**UV-C-irradiated versus untreated sperm chromatin in Xenopus laevis egg extract (rows 1–211 of 422)**

Xenopus laevis sperm chromatin was either irradiated with UV-C, which mainly forms cyclobutane pyrimidine dimers and 6-4 photoproducts, or left untreated. It was then incubated for 30 minutes in a non-licensing egg extract that does not support replication. Proteins co-isolating with the chromatin were compared between the two conditions.

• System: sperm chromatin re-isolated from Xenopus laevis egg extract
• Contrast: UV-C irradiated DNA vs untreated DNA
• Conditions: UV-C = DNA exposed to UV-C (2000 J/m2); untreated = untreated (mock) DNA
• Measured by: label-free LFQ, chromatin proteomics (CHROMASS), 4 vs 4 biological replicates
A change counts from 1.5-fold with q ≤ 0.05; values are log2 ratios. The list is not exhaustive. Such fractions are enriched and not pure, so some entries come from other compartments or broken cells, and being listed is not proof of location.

Of 1026 proteins tested, 228 were higher and 194 lower in “UV-C” than in “untreated”.

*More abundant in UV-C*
gene_name	accession	protein	log2_fold_change	consistent_replicates	q
mlh1	A0AUU1	DNA mismatch repair protein MutL-homolog 1	+8.4	4/4	5e-06
msh2	A0A1L8G6D6	DNA mismatch repair protein	+7.9	4/4	2e-07
XELAEV_18026119mg	A0A1L8G5X1	Uncharacterized protein	+7.7	4/4	1e-07
XELAEV_18045327mg	A0A1L8EY40	Uncharacterized protein	+7.5	4/4	2e-07
wrnip1	Q50JE6	Werner helicase interacting protein 1	+6.4	4/4	6e-07
brip1.L	A0A8J1M587	Fanconi anemia group J protein homolog	+5.6	4/4	2e-05
XELAEV_18009662mg	A0A1L8HMX2	Hepatoma-derived growth factor-related protein 2	+5.4	4/4	2e-07
smarcad1	A0A1L8HMC3	Uncharacterized protein	+5.4	4/4	4e-05
XELAEV_18036194mg	A0A1L8FNR6	DNA polymerase	+5.3	4/4	3e-05
rad17	Q6INE0	Rad17 protein	+5.2	4/4	2e-05
pold2	O93610	DNA polymerase delta subunit 2	+5.2	4/4	5e-05
hdgfl2	Q32N87	Hepatoma-derived growth factor-related protein 2	+5.0	4/4	1e-06
POLD3	Q52KS2	POLD3 protein	+4.5	4/4	0.0001
MGC52578	Q7ZXK5	MGC52578 protein	+4.4	4/4	0.002
ung	Q6ING8	Uracil-DNA glycosylase	+4.3	4/4	0.0009
fen1-a	P70040	Flap endonuclease 1-A	+3.9	4/4	0.0001
pole	A0A1L8HZP3	Uncharacterized protein	+3.9	3/3	0.003
exo1	Q9W6K2	Exonuclease 1	+3.9	4/4	7e-06
LOC100036795	B1WBA5	DNA (cytosine-5)-methyltransferase	+3.7	4/4	0.0002
PCNA	Q9I893	Proliferating cell nuclear antigen	+3.6	4/4	2e-05
phr	Q3C2L7	CPD photolyase-like	+3.6	4/4	5e-05
rad9a	Q7ZZU5	PCNA-like DNA checkpoint protein Rad9	+3.5	4/4	8e-05
FAN1	A0A068ENH4	FANCD2/FANCI-associated nuclease 1	+3.3	4/4	5e-06
XELAEV_18038859mg	Q7ZY24	Hmgb3-prov protein	+3.3	4/4	0.0003
XELAEV_18023768mg	A0A1L8GP71	FA complementation group D2 L homeolog isoform X1	+3.2	4/4	0.003
rpa2-a	Q6IP18	Replication protein A 32 kDa subunit-A	+3.1	4/4	8e-05
usp7.L	A0A1L8EXJ7	Ubiquitin carboxyl-terminal hydrolase 7	+3.0	4/4	0.0002
dnmt1	Q6GQH0	DNA (cytosine-5)-methyltransferase	+2.9	4/4	0.01
rfc3	Q4QQP4	MGC115007 protein	+2.9	4/4	0.0008
mcm9	Q6NRM6	DNA helicase MCM9	+2.8	4/4	0.0003
fanci	D2JYR7	Fanconi anemia complementation group I transcript variant 1	+2.8	4/4	1e-05
srrt-b/srrt-a	Q6INH5	Serrate RNA effector molecule homolog B	+2.8	3/3	0.003
Hus1	Q8JHD8	Checkpoint protein Hus1	+2.7	4/4	2e-05
hmgb2	Q32NS7	MGC52825 protein	+2.7	4/4	0.005
uba2-b/uba2-a	Q7ZY60	SUMO-activating enzyme subunit 2-B	+2.6	3/3	0.01
rad1	Q8AY27	Checkpoint protein	+2.6	4/4	0.0002
rpa2-b	A1L2H9	Replication protein A 32 kDa subunit-B	+2.5	4/4	8e-05
cand1	Q6DKM0	MGC83065 protein	+2.5	4/4	0.03
Cds1	Q98TW0	Protein kinase Cds1	+2.5	3/3	0.0005
rnaseh2a	Q4FZN2	Ribonuclease	+2.5	4/4	0.0004
rfwd3.S	A0A974CYQ5	E3 ubiquitin-protein ligase rfwd3.S	+2.5	4/4	8e-05
wdhd1	O13046	WD repeat and HMG-box DNA-binding protein 1	+2.5	4/4	0.007
xrcc5.L	Q6DDS9	X-ray repair cross-complementing protein 5	+2.5	4/4	8e-05
xrcc6	Q6AZR6	LOC398357 protein	+2.4	4/4	0.0009
rpa3	Q5U510	LOC495401 protein	+2.4	4/4	0.0003
XELAEV_18038452mg	A0A1L8F1T4	Protein SCAI isoform X2	+2.4	4/4	5e-05
fancd2	Q4VT50	Fanconi anemia complementation group D2	+2.3	4/4	0.0002
ercc1	A0A1L8FKK3	Uncharacterized protein	+2.3	4/4	9e-05
prim1	Q800A4	DNA primase	+2.3	4/4	8e-05
rfc2	Q6NRU3	MGC81391 protein	+2.3	4/4	0.0006
LOC496363	A0A1L8G3G3	DNA primase large subunit	+2.3	4/4	0.0002
uba1a	Q801S7	E1 ubiquitin-activating enzyme	+2.3	3/3	0.02
rfc4	Q76LD2	RFC2 protein	+2.2	4/4	0.0002
rfc1	A0A1L8HTJ6	Replication factor C subunit 1	+2.2	4/4	0.0003
rnaseh2b	Q5HZP1	Ribonuclease H2 subunit B	+2.2	4/4	0.001
XELAEV_18021668mg	A0A1L8GI94	Uncharacterized protein	+2.2	4/4	8e-05
mcm2	P55861	DNA replication licensing factor mcm2	+2.1	3/3	0.008
rfwd3.L	A0A1L8GLK3	E3 ubiquitin-protein ligase rfwd3.L	+2.1	4/4	8e-05
csn2	Q6IR75	COP9 signalosome complex subunit 2	+2.1	4/4	0.003
XELAEV_18011175mg	A0A1L8HS68	FA complementation group G S homeolog isoform X1	+2.1	4/4	5e-05
dna2	Q8QHA5	DNA replication ATP-dependent helicase/nuclease DNA2	+2.1	4/4	0.003
tagln2	Q7ZWS8	Transgelin	+2.1	3/3	0.001
ddb1	Q6P6Z0	DNA damage-binding protein 1	+2.1	4/4	0.0009
XELAEV_18014137mg	A0A1L8H4R2	Replication protein A subunit	+2.1	4/4	5e-05
pola1	Q9DE46	DNA polymerase alpha catalytic subunit	+2.1	4/4	0.0002
XELAEV_18026534mg	A0A1L8G7F1	Uncharacterized protein	+2.0	4/4	0.0001
cenps	Q6NRI8	Centromere protein S	+2.0	4/4	5e-05
fancc	A0A1L8HYI1	FA complementation group C L homeolog isoform X1	+2.0	4/4	0.0004
fancf	A0A1L8F8Q2	FA complementation group F L homeolog isoform X1	+2.0	4/4	0.0003
Xl64phr	Q9I910	6-4 photolyase	+2.0	4/4	0.001
LOC397937	Q6NRZ5	Replication protein A subunit	+2.0	4/4	3e-05
mcm7-b/mcm7-a	Q7ZXB1	DNA replication licensing factor mcm7-B	+2.0	3/3	0.01
ercc6l	A0A1L8F6K3	Uncharacterized protein	+2.0	4/4	0.001
MGC80325	Q6GQ59	MGC80325 protein	+2.0	4/4	0.0004
rfc5	Q7ZTM5	Rfc5-prov protein	+2.0	4/4	0.003
gtf2h3	A0A1L8I1I6	Uncharacterized protein	+2.0	4/4	0.0003
thyn1	A0A1L8FL07	Uncharacterized protein	+2.0	3/3	0.003
ercc4	Q6DFB2	Ercc4-prov protein	+1.9	4/4	0.0002
ppm1g	Q7ZYR7	Ppm1g-prov protein	+1.9	3/3	0.01
pola2	Q6DCZ1	DNA polymerase alpha subunit B	+1.9	4/4	8e-05
XELAEV_18011610mg	A0A1L8HCW5	Fanconi anemia group B protein	+1.9	4/4	3e-05
fanca	Q4VT51	Fanconi anemia complementation group A	+1.9	4/4	8e-05
XELAEV_18043677mg	A0A1L8ETC7	Uncharacterized protein	+1.9	4/4	8e-05
ubqln4.S	Q9PVN8	Ubiquilin 4 S homeolog	+1.9	4/4	0.001
XELAEV_18010863mg	A0A1L8HRB0	General transcription factor IIH subunit	+1.9	4/4	9e-05
MGC83104	A0A1L8ETE2	Uncharacterized protein LOC414454 isoform X3	+1.9	4/4	0.0003
XELAEV_18038717mg	A0A1L8F746	Uncharacterized protein	+1.9	4/4	0.0009
rtel1	A0A1L8ET84	Regulator of telomere elongation helicase 1	+1.8	4/4	8e-05
ubxn7	Q6NTX4	UBX domain-containing protein 7	+1.8	4/4	0.006
smarcal1	A0A1L8EVE4	Uncharacterized protein	+1.8	4/4	6e-05
XELAEV_18013053mg	A0A1L8HH08	Cullin-4A	+1.8	4/4	8e-05
gtf2h1	Q7ZX12	Gtf2h1-prov protein	+1.8	4/4	8e-05
atr	Q9DE14	Serine/threonine-protein kinase atr	+1.7	4/4	0.0002
LOC100036984	A0A1L8EVD2	LOC100036984 protein	+1.7	4/4	5e-05
rmi2	A0A1L8EXN1	RecQ-mediated genome instability protein 2	+1.7	4/4	0.0005
pgk1	Q6DD48	Phosphoglycerate kinase	+1.7	4/4	0.04
st13	Q6DEC8	MGC78939 protein	+1.7	3/3	0.02
sprtn	A0A1L8G2K9	DNA-dependent metalloprotease SPRTN	+1.7	4/4	0.0001
cct8	Q7ZTL5	Cct8-prov protein	+1.7	3/3	0.01
fancg	A6Y874	Fanconi anemia complementation group G	+1.7	4/4	0.01

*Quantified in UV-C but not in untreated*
symbol	accession	protein	replicates_detected
XELAEV_18013099mg	A0A1L8HH45	DNA repair protein complementing XP-G cells homolog isoform X1	4/4
msh6	Q5FWN5	MGC85188 protein	4/4
xpa	P27088	DNA repair protein complementing XP-A cells homolog	4/4
zranb3	A0A1L8EVK2	DNA annealing helicase and endonuclease ZRANB3	4/4
polh	Q6DCL9	Polh-prov protein	4/4
mad2l2	Q8QFR4	Mitotic spindle assembly checkpoint protein MAD2B	4/4
dtl-b	Q6GPU3	Denticleless protein homolog B	4/4
rev1	A0A1L8HGZ7	DNA repair protein REV1	4/4
XELAEV_180057673mg	A0A1L8HV78	Uncharacterized protein	4/4
XELAEV_180057672mg	A0A1L8HV81	Uncharacterized protein	4/4
mcm8	Q5F310	DNA helicase MCM8	4/4
XELAEV_18032513mg	A0A1L8G0I6	Tonsoku-like protein	4/4

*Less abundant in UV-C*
gene_name	accession	protein	log2_fold_change	consistent_replicates	q
XELAEV_18035111mg	A0A1L8FKN4	[histone H3]-dimethyl-L-lysine(36) demethylase	-2.5	3/3	8e-05
brd3	A1L1G8	Bromodomain containing 3 S homeolog	-2.4	4/4	0.001
incenp-b	Q32N93	Inner centromere protein B	-2.3	4/4	0.0001
XELAEV_18016499mg	A0A1L8HBE3	Uncharacterized protein	-2.3	4/4	0.001
XELAEV_18044454mg	A0A1L8EVJ2	Cyclin-T2 isoform X1	-2.0	4/4	0.02
aurkb-b	Q6GPL3	Aurora kinase B-B	-2.0	3/3	0.0002
birc5.1-a	Q8JGN5	Baculoviral IAP repeat-containing protein 5.1-A	-1.9	4/4	0.0004
ing3	Q7ZX31	Inhibitor of growth protein 3	-1.8	4/4	0.0002
msl3	Q5XK98	LOC494864 protein	-1.8	3/3	0.002
nup85	Q68FJ0	Nuclear pore complex protein Nup85	-1.8	4/4	0.0008
birc5.1-b	Q4R1J6	Baculoviral IAP repeat-containing protein 5.1-B	-1.8	4/4	0.002
msl2	A0A1L8GBU9	E3 ubiquitin-protein ligase MSL2	-1.7	3/3	0.006
XELAEV_18013967mg	A0A1L8HJT4	Uncharacterized protein	-1.7	4/4	0.0003
XELAEV_18020310mg	A0A1L8GS04	Nuclear pore complex protein Nup133	-1.7	2/2	0.001
knop1	A0A1L8EXN2	Lysine-rich nucleolar protein 1 isoform X2	-1.7	3/3	0.005
epc2	A0A1L8EVU9	Enhancer of polycomb homolog	-1.7	4/4	0.0009
XELAEV_18038552mg	A0A1L8F6U4	Uncharacterized protein	-1.7	4/4	0.003
incenp-a	O13024	Inner centromere protein A	-1.7	4/4	0.0002
xNopp180	Q6GP20	XNopp180 protein	-1.6	4/4	0.006
tpr	Q5EE04	Nucleoprotein TPR	-1.6	4/4	0.02
XELAEV_18018579mg	A0A1L8H1I9	Nuclear pore complex protein Nup133	-1.6	4/4	0.0002
XELAEV_18015814mg	A0A1L8HHN4	Cyclin-T1	-1.6	4/4	0.001
XELAEV_18043144mg	A0A1L8ERW4	Cell division control protein	-1.6	3/3	0.0009
meaf6	Q52KD8	Chromatin modification-related protein MEAF6	-1.6	3/3	0.0007
cdca9	Q4V7H8	Borealin-2	-1.6	4/4	0.001
ehmt2	A0A1L8F8K0	Histone-lysine N-methyltransferase EHMT2 isoform X2	-1.5	4/4	0.002
mum1	A0A1L8HWI9	PWWP domain-containing DNA repair factor 3A isoform X1	-1.5	3/3	0.001
hmgn2	Q7SYY7	MGC64395 protein	-1.5	4/4	0.04
arid2	A0A1L8GYP5	AT-rich interactive domain-containing protein 2 isoform X2	-1.5	4/4	0.0002
nup37	Q66IZ6	MGC83926 protein	-1.5	4/4	0.0004
XELAEV_18043565mg	A0A1L8ET07	MRG/MORF4L-binding protein	-1.5	4/4	0.0008
aurkb-a	Q6DE08	Aurora kinase B-A	-1.5	4/4	0.0002
hmga2	Q641H4	MGC81571 protein	-1.5	4/4	0.01
rplp2	Q0IHG1	MGC154377 protein	-1.5	4/4	0.004
XELAEV_180328793mg	A0A1L8FQR9	Uncharacterized protein	-1.5	2/2	0.03
ehmt1	A0A1L8F5Y0	Histone-lysine N-methyltransferase EHMT1 isoform X6	-1.5	4/4	0.0002
hmg-17	Q9I987	High mobility group HMG-17	-1.4	4/4	0.03
hist1h2ad	P06897	Histone H2A type 1	-1.4	4/4	0.001
nup107	A2RV69	LOC100037138 protein	-1.4	4/4	0.007
brd4-a	Q08D75	Bromodomain-containing protein 4A	-1.4	4/4	0.0008
nol8	A0A1L8GP17	Nucleolar protein 8	-1.4	4/4	0.007
XELAEV_18022282mg	A0A1L8GK03	Histone acetyltransferase	-1.4	4/4	0.003
XELAEV_18015491mg	A0A1L8H8R8	Uncharacterized protein	-1.4	4/4	0.001
XELAEV_18006565mg	A0A1L8HXF7	Microtubule-associated protein 1S	-1.4	4/4	0.001
XELAEV_18040652mg	A0A1L8FCN9	Uncharacterized protein	-1.4	4/4	0.0008
mdc1	A0A1L8F8K7	Mediator of DNA damage checkpoint protein 1	-1.4	3/3	0.009
XELAEV_18036811mg	A0A1L8FE97	Uncharacterized protein	-1.3	4/4	0.002
brd4	A0A1L8H2F1	Uncharacterized protein	-1.3	4/4	0.001
brd9	Q6GLP7	Bromodomain-containing protein 9	-1.3	4/4	0.002
Xcdc6	Q6NRZ9	Cell division control protein	-1.3	4/4	0.0007
chc1-b-prov	Q6IP87	Chc1-b-prov protein	-1.3	4/4	0.001
XELAEV_18021930mg	A0A1L8GIX3	Uncharacterized protein	-1.3	4/4	0.008
Smarcd1	A1A5J8	Smarcd1 protein	-1.3	4/4	0.003
pinx1	Q6DJK8	PIN2 (TERF1) interacting telomerase inhibitor 1 L homeolog	-1.3	4/4	0.008
rae1.S	Q7ZZY7	Rae1 protein homolog	-1.3	4/4	0.002
dbn1	Q63ZH6	LOC494829 protein	-1.3	4/4	0.003
A0A1X9RKF2	A0A1X9RKF2	Mediator of DNA damage checkpoint protein 1	-1.3	4/4	0.0004
rrn3	Q2T9I7	LOC443681 protein	-1.3	4/4	0.004
psip1	Q6NRM3	LOC398545 protein	-1.3	4/4	0.0006
XELAEV_18010392mg	Q9PWG8	Coronin	-1.3	4/4	0.006
mbtd1	Q32N90	MBT domain-containing protein 1	-1.3	3/3	0.002
XELAEV_18019859mg	A0A1L8GQN5	Cat eye syndrome critical region protein 2	-1.3	2/2	0.009
gpatch4	Q4V842	G patch domain-containing protein 4	-1.2	4/4	0.03
arl14ep	Q4V7G5	MGC115732 protein	-1.2	2/2	0.03
seh1l-b	Q6GNF1	Nucleoporin SEH1-B	-1.2	4/4	0.002
ybx2-a	P21574	Y-box-binding protein 2-A	-1.2	2/2	0.04
larp7	A0A1L8HUU4	Uncharacterized protein	-1.2	4/4	0.01
XELAEV_18012516mg	A0A1L8HFI3	Chromatin modification-related protein MEAF6	-1.2	3/3	0.003
znf518a	A0A1L8FJ56	Zinc finger protein 518A	-1.2	3/3	0.002
brd8	A0A1L8GXZ1	Uncharacterized protein	-1.2	4/4	0.003
coil	Q09003	Coilin	-1.2	4/4	0.004
rpl5-a	P15125	Large ribosomal subunit protein uL18A	-1.2	4/4	0.03
LOC100158391	Q08AX8	LOC100158391 protein	-1.2	4/4	0.03
nup43	Q05AW3	MGC154553 protein	-1.2	4/4	0.03
MGC115729	Q4V7G6	MGC115729 protein	-1.2	4/4	0.002
morf4l1	Q66J61	MGC81811 protein	-1.2	4/4	0.002
XELAEV_18012803mg	A0A1L8HGB4	Myb-binding protein 1A-like protein	-1.2	3/3	0.02
hmgn1	Q9I988	High mobility group HMG-14	-1.2	4/4	0.03
Nup98	Q6DCP4	Nup98 protein	-1.2	4/4	0.02
actr6	A2VDB7	LOC100037212 protein	-1.2	3/3	0.04
brd7	Q802C4	BRD7 protein	-1.2	4/4	0.006
ranbp2	A0A1L8HGL2	Nuclear pore complex protein Nup153	-1.1	4/4	0.001
LOC398471	Q5M7C1	LOC398471 protein	-1.1	3/3	0.03
mtbp	Q6NRW0	Mdm2-binding protein	-1.1	4/4	0.005
tada3-a/tada3-b	Q6PGT0	Transcriptional adapter 3-A	-1.1	3/3	0.02
XELAEV_18038019mg	A0A1L8FHQ4	Histone-lysine N-methyltransferase	-1.1	3/3	0.003
tcof1	A0A1L8GR90	Treacher Collins-Franceschetti syndrome 1 S homeolog isoform X9	-1.1	4/4	0.001
champ1	A1L2T7	LOC100036948 protein	-1.1	4/4	0.002
LOC495429	Q5U4U8	LOC495429 protein	-1.1	4/4	0.002
nop56	Q90W60	XNop56 protein	-1.1	4/4	0.02
myst2	A0A1L8EL06	Histone acetyltransferase	-1.1	4/4	0.004
XELAEV_18031884mg	A0A1L8FYP6	Structural maintenance of chromosomes flexible hinge domain-containing protein 1	-1.1	4/4	0.002
LOC733436	Q2VPE9	LOC733436 protein	-1.1	4/4	0.01
zmynd8	D5LMF5	Zinc finger and MYND domain containing protein 8	-1.1	4/4	0.01
XELAEV_18013589mg	A0A1L8HIH6	Uncharacterized protein	-1.1	4/4	0.003
XELAEV_18028568mg	A0A1L8G0U9	Zinc finger protein 318 isoform X1	-1.1	4/4	0.005
rpl27	Q6PHL5	60S ribosomal protein L27	-1.1	4/4	0.03
cenpe	A0A1L8HV01	Centromere-associated protein E	-1.1	2/2	0.03
men1	B1H1W4	Uncharacterized protein	-1.1	4/4	0.01

UV-damaged chromatin recruits nucleotide excision repair factors (XPA and XPG were detected only on irradiated DNA), along with gap-filling machinery (PCNA, RFC subunits, DNA polymerase delta subunits, FEN1) and the translesion polymerases eta and REV1. The mismatch-repair proteins MSH2 and MLH1 are among the most strongly enriched. Chromosomal passenger complex subunits (INCENP, Aurora B, survivin) and several nuclear pore proteins are lower on damaged chromatin.